Title: Secretome of serglycin-knockout human THP-1 macrophages after M1 polarization versus resting

THP-1 cells lacking serglycin, a granule proteoglycan that helps store and release inflammatory mediators, were made by CRISPR/Cas9 and differentiated into macrophage-like cells with PMA. They were then left resting (M0) or polarized for 24 h with LPS and interferon-γ toward a pro-inflammatory M1 state. Proteins released into serum-free medium were compared between the two states.

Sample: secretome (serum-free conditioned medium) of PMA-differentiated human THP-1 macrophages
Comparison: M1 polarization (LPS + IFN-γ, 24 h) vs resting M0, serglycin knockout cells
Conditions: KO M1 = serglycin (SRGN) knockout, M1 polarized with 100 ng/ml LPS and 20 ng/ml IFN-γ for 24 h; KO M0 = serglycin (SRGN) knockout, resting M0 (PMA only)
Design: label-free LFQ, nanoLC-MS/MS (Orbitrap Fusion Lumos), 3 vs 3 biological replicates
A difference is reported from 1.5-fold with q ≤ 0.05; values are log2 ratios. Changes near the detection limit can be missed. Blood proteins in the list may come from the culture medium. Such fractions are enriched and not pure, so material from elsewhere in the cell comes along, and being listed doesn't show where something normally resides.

Of 1123 proteins compared, 17 were higher and none lower in “KO M1” than in “KO M0”.

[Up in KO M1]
SERPING1 (Plasma protease C1 inhibitor) [P05155]; +8.8, 3/3 agree

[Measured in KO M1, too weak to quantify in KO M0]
CCL8 (C-C motif chemokine 8) [P80075]; 3/3 replicates
CXCL10 (C-X-C motif chemokine 10) [P02778]; 3/3 replicates
CXCL9 (C-X-C motif chemokine 9) [Q07325]; 3/3 replicates
CCL4L1/CCL4 (C-C motif chemokine 4-like) [Q8NHW4]; 3/3 replicates
CCL2/CCL13 (C-C motif chemokine 2) [P13500]; 3/3 replicates
GBP4 (Guanylate-binding protein 4) [Q96PP9]; 3/3 replicates
TNFAIP6 (Tumor necrosis factor-inducible gene 6 protein) [P98066]; 3/3 replicates
IL6 (Interleukin-6) [P05231]; 3/3 replicates
TNF (Tumor necrosis factor) [P01375]; 3/3 replicates
C1S (Complement C1s subcomponent) [P09871]; 3/3 replicates
C1QC (Complement C1q subcomponent subunit C) [P02747]; 3/3 replicates
GBP2 (Guanylate-binding protein 2) [P32456]; 3/3 replicates
IL18BP (Interleukin-18-binding protein) [O95998]; 3/3 replicates
PTX3 (Pentraxin-related protein PTX3) [P26022]; 3/3 replicates
SCG3 (Secretogranin-3) [Q8WXD2]; 3/3 replicates
CFH (Complement factor H) [P08603]; 3/3 replicates

Even without serglycin, M1 stimulation produced a classical inflammatory secretome. It includes CXCL9, CXCL10, CCL2, CCL4, CCL8, TNF, IL-6, guanylate-binding proteins and complement components. Most of these were not detected in resting knockout medium.